Sus scrofa DICER1 – Endoribonuclease Dicer [A0A286ZUG4]

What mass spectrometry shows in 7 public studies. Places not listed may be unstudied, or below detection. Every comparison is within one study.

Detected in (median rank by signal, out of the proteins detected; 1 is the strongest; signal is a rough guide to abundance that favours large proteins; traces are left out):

ileal contents	#77 of 270 (1 study)
heart left ventricle	#680 of 3500 (1 study)
granulosa cells	#2000 of 4300 (1 study)
pancreatic ductal organoids	#3600 of 8300 (1 study)
pancreas	#3200 of 6000 (1 study)
liver	#3600 of 5600 (1 study)
anterior pituitary cells	#4200 of 6400 (1 study)